## Choline transporter-like protein 5 (SLC44A5) in Homo sapiens

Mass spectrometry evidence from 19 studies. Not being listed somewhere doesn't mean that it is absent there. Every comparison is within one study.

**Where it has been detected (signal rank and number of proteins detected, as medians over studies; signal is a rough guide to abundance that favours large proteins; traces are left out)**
- sperm — no. 1300 of 4000 (7 studies, 900 to 3300)
- iPSC-derived dopaminergic neurons — no. 3700 of 8800 (1 study)
- iPSC-derived neurons — no. 4300 of 7400 (2 studies, 3300 to 5400)
- cortical organoids — no. 4000 of 6100 (1 study)
- ARPE-19 cells — no. 5600 of 8300 (1 study)

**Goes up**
- cortical organoids (IDMA medium) vs undifferentiated iPSCs — 10-week cortical organoids differentiated from human induced pluripotent stem cells vs human induced pluripotent stem cells (UCLiOO017-A-1 line) — quantified only in IDMA organoid (n=3)
- cortical organoids (BrainPhys medium) vs undifferentiated iPSCs — 10-week cortical organoids differentiated from human induced pluripotent stem cells vs human induced pluripotent stem cells (UCLiOO017-A-1 line) — quantified only in BrainPhys organoid (n=3)
- chronic heat stress 39 °C for 4 days vs 37 °C, Hsp90α knockout — human HEK293T cells — 1.8x (n=3)
- Ngn2-induced neurons (18 days) vs hiPSCs — human hiPSC-derived Ngn2-induced neurons vs human hiPSCs — 52x (n=2)
- day 1 vs day 0 of neuronal differentiation — H9 human embryonic stem cells differentiating into induced neurons by NGN2 induction — 2.3x (n=2)
- day 2 vs day 0 of neuronal differentiation — H9 human embryonic stem cells differentiating into induced neurons by NGN2 induction — 2.5x (n=2)
- day 4 vs day 0 of neuronal differentiation — H9 human embryonic stem cells differentiating into induced neurons by NGN2 induction — 4.7x (n=2)
- day 6 vs day 0 of neuronal differentiation — H9 human embryonic stem cells differentiating into induced neurons by NGN2 induction — 8.7x (n=2); this study has 3 more such comparisons
- day 7 of neuronal induction vs undifferentiated iPSCs — human iPSC-derived cells carrying doxycycline-inducible NGN2, cultured feeder-free — quantified only in Day 7 neurons (n=3)
- day 14 of neuronal induction vs undifferentiated iPSCs — human iPSC-derived cells carrying doxycycline-inducible NGN2, cultured feeder-free — quantified only in Day 14 neurons (n=3)
- day 7 of neuronal differentiation vs undifferentiated iPSCs — human KOLF2.1J iPSCs differentiated into neurons in culture — 2.9x (n=5)
- day 10 of neuronal differentiation vs undifferentiated iPSCs — human KOLF2.1J iPSCs differentiated into neurons in culture — 3.8x (n=5)
- day 14 of neuronal differentiation vs undifferentiated iPSCs — human KOLF2.1J iPSCs differentiated into neurons in culture — 4.2x (n=5)
- day 21 of neuronal differentiation vs undifferentiated iPSCs — human KOLF2.1J iPSCs differentiated into neurons in culture — 4x (n=5)
- day 28 of neuronal differentiation vs undifferentiated iPSCs — human KOLF2.1J iPSCs differentiated into neurons in culture — 4.9x (n=5)
- day 15 of differentiation vs day 0, wild type — human LUHMES cells differentiated towards neurons in culture — quantified only in WT day 15 (n=3)
- differentiation for 10 days vs undifferentiated, wild type — human SH-SY5Y neuroblastoma cells — 5.6x (n=3)